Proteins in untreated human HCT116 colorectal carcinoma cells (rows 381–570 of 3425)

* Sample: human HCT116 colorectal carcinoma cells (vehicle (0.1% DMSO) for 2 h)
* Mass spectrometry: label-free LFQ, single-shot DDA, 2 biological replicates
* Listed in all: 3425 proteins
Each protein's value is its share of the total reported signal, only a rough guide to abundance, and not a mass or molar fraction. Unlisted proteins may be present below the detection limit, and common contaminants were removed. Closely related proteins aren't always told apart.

| rank | gene name | accession | protein name | share (%) |
| --- | --- | --- | --- | --- |
| 381 | PARP1 | P09874 | Poly [ADP-ribose] polymerase 1 | 0.053 |
| 382 | PSMB1 | P20618 | Proteasome subunit beta type-1 | 0.052 |
| 383 | PSAT1 | Q9Y617 | Phosphoserine aminotransferase | 0.052 |
| 384 | PSME1 | Q06323 | Proteasome activator complex subunit 1 | 0.052 |
| 385 | FKBP1A | P62942 | Peptidyl-prolyl cis-trans isomerase FKBP1A | 0.051 |
| 386 | SNRPB/SNRPN | P14678 | Small nuclear ribonucleoprotein-associated proteins B and B' | 0.051 |
| 387 | TPR | P12270 | Nucleoprotein TPR | 0.051 |
| 388 | ILF2 | Q12905 | Interleukin enhancer-binding factor 2 | 0.05 |
| 389 | NARS1 | O43776 | Asparagine--tRNA ligase, cytoplasmic | 0.05 |
| 390 | USP5 | P45974 | Ubiquitin carboxyl-terminal hydrolase 5 | 0.05 |
| 391 | YWHAH | Q04917 | 14-3-3 protein eta | 0.05 |
| 392 | MAPRE1 | Q15691 | Microtubule-associated protein RP/EB family member 1 | 0.05 |
| 393 | SERPINH1 | P50454 | Serpin H1 | 0.049 |
| 394 | EIF4H | Q15056 | Eukaryotic translation initiation factor 4H | 0.049 |
| 395 | MYL12A/MYL12B | P19105 | Myosin regulatory light chain 12A | 0.049 |
| 396 | PAK2 | Q13177 | Serine/threonine-protein kinase PAK 2 | 0.049 |
| 397 | EIF5B | O60841 | Eukaryotic translation initiation factor 5B | 0.049 |
| 398 | DHX15 | O43143 | ATP-dependent RNA helicase DHX15 | 0.049 |
| 399 | SEPTIN9 | Q9UHD8 | Septin-9 | 0.049 |
| 400 | EIF6 | P56537 | Eukaryotic translation initiation factor 6 | 0.049 |
| 401 | SRSF6 | Q13247 | Serine/arginine-rich splicing factor 6 | 0.049 |
| 402 | ESD | P10768 | S-formylglutathione hydrolase | 0.048 |
| 403 | EIF3I | Q13347 | Eukaryotic translation initiation factor 3 subunit I | 0.048 |
| 404 | PSMB5 | P28074 | Proteasome subunit beta type-5 | 0.048 |
| 405 | ALDH18A1 | P54886 | Delta-1-pyrroline-5-carboxylate synthase | 0.048 |
| 406 | RPL34 | P49207 | Large ribosomal subunit protein eL34 | 0.048 |
| 407 | PSMD3 | O43242 | 26S proteasome non-ATPase regulatory subunit 3 | 0.047 |
| 408 | RPL35A | P18077 | Large ribosomal subunit protein eL33 | 0.047 |
| 409 | NAA15 | Q9BXJ9 | N-alpha-acetyltransferase 15, NatA auxiliary subunit | 0.047 |
| 410 | CAPZB | P47756 | F-actin-capping protein subunit beta | 0.047 |
| 411 | SNRPD3 | P62318 | Small nuclear ribonucleoprotein Sm D3 | 0.047 |
| 412 | CSNK2A1/CSNK2A3 | P68400 | Casein kinase II subunit alpha | 0.047 |
| 413 | EIF3D | O15371 | Eukaryotic translation initiation factor 3 subunit D | 0.046 |
| 414 | NOP58 | Q9Y2X3 | Nucleolar protein 58 | 0.046 |
| 415 | JPT1 | Q9UK76 | Jupiter microtubule associated homolog 1 | 0.046 |
| 416 | DBN1 | Q16643 | Drebrin | 0.046 |
| 417 | KHDRBS1 | Q07666 | KH domain-containing, RNA-binding, signal transduction-associated protein 1 | 0.046 |
| 418 | SRSF7 | Q16629 | Serine/arginine-rich splicing factor 7 | 0.046 |
| 419 | RAD23B | P54727 | UV excision repair protein RAD23 homolog B | 0.046 |
| 420 | GOT1 | P17174 | Aspartate aminotransferase, cytoplasmic | 0.045 |
| 421 | RNH1 | P13489 | Ribonuclease inhibitor | 0.045 |
| 422 | UBAP2L | Q14157 | Ubiquitin-associated protein 2-like | 0.045 |
| 423 | ACTN1 | P12814 | Alpha-actinin-1 | 0.045 |
| 424 | GARS1 | P41250 | Glycine--tRNA ligase | 0.045 |
| 425 | THRAP3 | Q9Y2W1 | Thyroid hormone receptor-associated protein 3 | 0.045 |
| 426 | H2AZ2/H2AZ1 | Q71UI9 | Histone H2A.V | 0.045 |
| 427 | DDX6 | P26196 | Probable ATP-dependent RNA helicase DDX6 | 0.045 |
| 428 | COPA | P53621 | Coatomer subunit alpha | 0.045 |
| 429 | VCL | P18206 | Vinculin | 0.044 |
| 430 | G3BP2 | Q9UN86 | Ras GTPase-activating protein-binding protein 2 | 0.044 |
| 431 | TARS1 | P26639 | Threonine--tRNA ligase 1, cytoplasmic | 0.044 |
| 432 | EPCAM | P16422 | Epithelial cell adhesion molecule | 0.044 |
| 433 | STRAP | Q9Y3F4 | Serine-threonine kinase receptor-associated protein | 0.044 |
| 434 | AHSA1 | O95433 | Activator of 90 kDa heat shock protein ATPase homolog 1 | 0.044 |
| 435 | UQCRC2 | P22695 | Cytochrome b-c1 complex subunit 2, mitochondrial | 0.044 |
| 436 | RBM3 | P98179 | RNA-binding protein 3 | 0.044 |
| 437 | CPNE3 | O75131 | Copine-3 | 0.043 |
| 438 | PRKCSH | P14314 | Glucosidase 2 subunit beta | 0.043 |
| 439 | LARS1 | Q9P2J5 | Leucine--tRNA ligase, cytoplasmic | 0.043 |
| 440 | EIF3E | P60228 | Eukaryotic translation initiation factor 3 subunit E | 0.043 |
| 441 | ANP32B | Q92688 | Acidic leucine-rich nuclear phosphoprotein 32 family member B | 0.043 |
| 442 | BUB3 | O43684 | Mitotic checkpoint protein BUB3 | 0.043 |
| 443 | RPA1 | P27694 | Replication protein A 70 kDa DNA-binding subunit | 0.043 |
| 444 | ATP5PD | O75947 | ATP synthase peripheral stalk subunit d, mitochondrial | 0.043 |
| 445 | DSP | P15924 | Desmoplakin | 0.043 |
| 446 | PSMB2 | P49721 | Proteasome subunit beta type-2 | 0.043 |
| 447 | NOLC1 | Q14978 | Nucleolar and coiled-body phosphoprotein 1 | 0.043 |
| 448 | ATP5PO | P48047 | ATP synthase peripheral stalk subunit OSCP, mitochondrial | 0.043 |
| 449 | SNU13 | P55769 | NHP2-like protein 1 | 0.043 |
| 450 | EWSR1 | Q01844 | RNA-binding protein EWS | 0.043 |
| 451 | RPL19 | P84098 | Large ribosomal subunit protein eL19 | 0.042 |
| 452 | SLIRP | Q9GZT3 | SRA stem-loop-interacting RNA-binding protein, mitochondrial | 0.042 |
| 453 | GSTO1 | P78417 | Glutathione S-transferase omega-1 | 0.042 |
| 454 | RANBP2 | P49792 | E3 SUMO-protein ligase RanBP2 | 0.042 |
| 455 | HDLBP | Q00341 | Vigilin | 0.042 |
| 456 | ADH5 | P11766 | Alcohol dehydrogenase class-3 | 0.042 |
| 457 | CTNND1 | O60716 | Catenin delta-1 | 0.042 |
| 458 | DSTN | P60981 | Destrin | 0.042 |
| 459 | AIMP1 | Q12904 | Aminoacyl tRNA synthase complex-interacting multifunctional protein 1 | 0.042 |
| 460 | HSD17B10 | Q99714 | 3-hydroxyacyl-CoA dehydrogenase type-2 | 0.042 |
| 461 | NPEPPS | P55786 | Puromycin-sensitive aminopeptidase | 0.041 |
| 462 | PRDX5 | P30044 | Peroxiredoxin-5, mitochondrial | 0.041 |
| 463 | PSMD4 | P55036 | 26S proteasome non-ATPase regulatory subunit 4 | 0.041 |
| 464 | ASNS | P08243 | Asparagine synthetase [glutamine-hydrolyzing] | 0.041 |
| 465 | PSMA3 | P25788 | Proteasome subunit alpha type-3 | 0.041 |
| 466 | YARS1 | P54577 | Tyrosine--tRNA ligase, cytoplasmic | 0.041 |
| 467 | NQO1 | P15559 | NAD(P)H dehydrogenase [quinone] 1 | 0.04 |
| 468 | RPS24 | P62847 | Small ribosomal subunit protein eS24 | 0.04 |
| 469 | TMPO | P42166 | Lamina-associated polypeptide 2, isoform alpha | 0.04 |
| 470 | EEF1A2 | Q05639 | Elongation factor 1-alpha 2 | 0.04 |
| 471 | USO1 | O60763 | General vesicular transport factor p115 | 0.04 |
| 472 | LGALS3 | P17931 | Galectin-3 | 0.04 |
| 473 | PUF60 | Q9UHX1 | Poly(U)-binding-splicing factor PUF60 | 0.04 |
| 474 | FH | P07954 | Fumarate hydratase, mitochondrial | 0.04 |
| 475 | PSMA4 | P25789 | Proteasome subunit alpha type-4 | 0.04 |
| 476 | UBE2N/UBE2NL | P61088 | Ubiquitin-conjugating enzyme E2 N | 0.039 |
| 477 | PPP2CA | P67775 | Serine/threonine-protein phosphatase 2A catalytic subunit alpha isoform | 0.039 |
| 478 | STAT1 | P42224 | Signal transducer and activator of transcription 1-alpha/beta | 0.039 |
| 479 | LRRC59 | Q96AG4 | Leucine-rich repeat-containing protein 59 | 0.039 |
| 480 | DDX1 | Q92499 | ATP-dependent RNA helicase DDX1 | 0.039 |
| 481 | RPL28 | P46779 | Large ribosomal subunit protein eL28 | 0.039 |
| 482 | IDH1 | O75874 | Isocitrate dehydrogenase [NADP] cytoplasmic | 0.039 |
| 483 | COX5A | P20674 | Cytochrome c oxidase subunit 5A, mitochondrial | 0.039 |
| 484 | RPL38 | P63173 | Large ribosomal subunit protein eL38 | 0.039 |
| 485 | CDK1 | P06493 | Cyclin-dependent kinase 1 | 0.039 |
| 486 | YBX3 | P16989 | Y-box-binding protein 3 | 0.039 |
| 487 | NOP2 | P46087 | 28S rRNA (cytosine(4447)-C(5))-methyltransferase | 0.039 |
| 488 | SRSF2 | Q01130 | Serine/arginine-rich splicing factor 2 | 0.039 |
| 489 | RPL22L1 | Q6P5R6 | Ribosomal protein eL22-like | 0.039 |
| 490 | SLC3A2 | P08195 | Amino acid transporter heavy chain SLC3A2 | 0.039 |
| 491 | COPB2 | P35606 | Coatomer subunit beta' | 0.038 |
| 492 | HSD17B4 | P51659 | Peroxisomal multifunctional enzyme type 2 | 0.038 |
| 493 | COPB1 | P53618 | Coatomer subunit beta | 0.038 |
| 494 | STMN1 | P16949 | Stathmin | 0.038 |
| 495 | HDGF | P51858 | Hepatoma-derived growth factor | 0.038 |
| 496 | PRPS2 | P11908 | Ribose-phosphate pyrophosphokinase 2 | 0.038 |
| 497 | NUDT5 | Q9UKK9 | ADP-sugar pyrophosphatase | 0.038 |
| 498 | DYNLL2 | Q96FJ2 | Dynein light chain 2, cytoplasmic | 0.038 |
| 499 | SRRT | Q9BXP5 | Serrate RNA effector molecule homolog | 0.038 |
| 500 | JUP | P14923 | Junction plakoglobin | 0.038 |
| 501 | UPF1 | Q92900 | Regulator of nonsense transcripts 1 | 0.038 |
| 502 | CDV3 | Q9UKY7 | Protein CDV3 homolog | 0.038 |
| 503 | PGM1 | P36871 | Phosphoglucomutase-1 | 0.037 |
| 504 | PSMD12 | O00232 | 26S proteasome non-ATPase regulatory subunit 12 | 0.037 |
| 505 | ADIRF | Q15847 | Adipogenesis regulatory factor | 0.037 |
| 506 | ABHD10 | Q9NUJ1 | Palmitoyl-protein thioesterase ABHD10, mitochondrial | 0.037 |
| 507 | RPN1 | P04843 | Dolichyl-diphosphooligosaccharide--protein glycosyltransferase subunit 1 | 0.037 |
| 508 | RCC2 | Q9P258 | Protein RCC2 | 0.037 |
| 509 | PPM1G | O15355 | Protein phosphatase 1G | 0.037 |
| 510 | RTCB | Q9Y3I0 | RNA-splicing ligase RtcB homolog | 0.037 |
| 511 | FARSB | Q9NSD9 | Phenylalanine--tRNA ligase beta subunit | 0.036 |
| 512 | YWHAG | P61981 | 14-3-3 protein gamma | 0.036 |
| 513 | PSAP | P07602 | Prosaposin | 0.036 |
| 514 | SORD | Q00796 | Sorbitol dehydrogenase | 0.036 |
| 515 | RPL37A | P61513 | Large ribosomal subunit protein eL43 | 0.036 |
| 516 | MAP4 | P27816 | Microtubule-associated protein 4 | 0.036 |
| 517 | DDX17 | Q92841 | Probable ATP-dependent RNA helicase DDX17 | 0.036 |
| 518 | UGDH | O60701 | UDP-glucose 6-dehydrogenase | 0.036 |
| 519 | CAPNS1 | P04632 | Calpain small subunit 1 | 0.036 |
| 520 | TAGLN2 | P37802 | Transgelin-2 | 0.036 |
| 521 | AP2B1 | P63010 | AP-2 complex subunit beta | 0.035 |
| 522 | SF1 | Q15637 | Splicing factor 1 | 0.035 |
| 523 | SEPTIN2 | Q15019 | Septin-2 | 0.035 |
| 524 | RAB11B/RAB11A | Q15907 | Ras-related protein Rab-11B | 0.035 |
| 525 | RPS10/RPS10P5 | P46783 | Small ribosomal subunit protein eS10 | 0.035 |
| 526 | ETF1 | P62495 | Eukaryotic peptide chain release factor subunit 1 | 0.035 |
| 527 | ANXA6 | P08133 | Annexin A6 | 0.035 |
| 528 | HARS1 | P12081 | Histidine--tRNA ligase, cytoplasmic | 0.035 |
| 529 | PNP | P00491 | Purine nucleoside phosphorylase | 0.035 |
| 530 | CLUH | O75153 | Clustered mitochondria protein homolog | 0.035 |
| 531 | HNRNPDL | O14979 | Heterogeneous nuclear ribonucleoprotein D-like | 0.034 |
| 532 | RBM14 | Q96PK6 | RNA-binding protein 14 | 0.034 |
| 533 | HNRNPUL1 | Q9BUJ2 | Heterogeneous nuclear ribonucleoprotein U-like protein 1 | 0.034 |
| 534 | EIF3F | O00303 | Eukaryotic translation initiation factor 3 subunit F | 0.034 |
| 535 | RPL22 | P35268 | Large ribosomal subunit protein eL22 | 0.034 |
| 536 | PYCR1 | P32322 | Pyrroline-5-carboxylate reductase 1, mitochondrial | 0.034 |
| 537 | PYGB | P11216 | Glycogen phosphorylase, brain form | 0.034 |
| 538 | SNRPD1 | P62314 | Small nuclear ribonucleoprotein Sm D1 | 0.034 |
| 539 | CCAR2 | Q8N163 | Cell cycle and apoptosis regulator protein 2 | 0.034 |
| 540 | ISG15 | P05161 | Ubiquitin-like protein ISG15 | 0.034 |
| 541 | ACTR3 | P61158 | Actin-related protein 3 | 0.034 |
| 542 | MTAP | Q13126 | S-methyl-5'-thioadenosine phosphorylase | 0.034 |
| 543 | MAGEB2 | O15479 | Melanoma-associated antigen B2 | 0.034 |
| 544 | CTTN | Q14247 | Src substrate cortactin | 0.034 |
| 545 | SARNP | P82979 | SAP domain-containing ribonucleoprotein | 0.033 |
| 546 | NFXL1 | Q6ZNB6 | NF-X1-type zinc finger protein NFXL1 | 0.033 |
| 547 | ACOT7 | O00154 | Cytosolic acyl coenzyme A thioester hydrolase | 0.033 |
| 548 | NOP56 | O00567 | Nucleolar protein 56 | 0.033 |
| 549 | RAC1 | P63000 | Ras-related C3 botulinum toxin substrate 1 | 0.033 |
| 550 | CRIP1 | P50238 | Cysteine-rich protein 1 | 0.033 |
| 551 | U2AF1 | Q01081 | Splicing factor U2AF 35 kDa subunit | 0.033 |
| 552 | RAB7A | P51149 | Ras-related protein Rab-7a | 0.033 |
| 553 | CTNNA1 | P35221 | Catenin alpha-1 | 0.032 |
| 554 | EIF4B | P23588 | Eukaryotic translation initiation factor 4B | 0.032 |
| 555 | DDX39B | Q13838 | Spliceosome RNA helicase DDX39B | 0.032 |
| 556 | RAB1B | Q9H0U4 | Ras-related protein Rab-1B | 0.032 |
| 557 | LUC7L2 | Q9Y383 | Putative RNA-binding protein Luc7-like 2 | 0.032 |
| 558 | SEPTIN7 | Q16181 | Septin-7 | 0.032 |
| 559 | FEN1 | P39748 | Flap endonuclease 1 | 0.032 |
| 560 | TNPO1 | Q92973 | Transportin-1 | 0.032 |
| 561 | TRIM25 | Q14258 | E3 ubiquitin/ISG15 ligase TRIM25 | 0.031 |
| 562 | SNRPF | P62306 | Small nuclear ribonucleoprotein F | 0.031 |
| 563 | NSFL1C | Q9UNZ2 | NSFL1 cofactor p47 | 0.031 |
| 564 | ATP2A2 | P16615 | Sarcoplasmic/endoplasmic reticulum calcium ATPase 2 | 0.031 |
| 565 | ANP32A | P39687 | Acidic leucine-rich nuclear phosphoprotein 32 family member A | 0.031 |
| 566 | COX4I1 | P13073 | Cytochrome c oxidase subunit 4 isoform 1, mitochondrial | 0.031 |
| 567 | PALLD | Q8WX93 | Palladin | 0.031 |
| 568 | SNRNP70 | P08621 | U1 small nuclear ribonucleoprotein 70 kDa | 0.031 |
| 569 | NHERF1 | O14745 | Na(+)/H(+) exchange regulatory cofactor NHE-RF1 | 0.031 |
| 570 | HADHA | P40939 | Trifunctional enzyme subunit alpha, mitochondrial | 0.031 |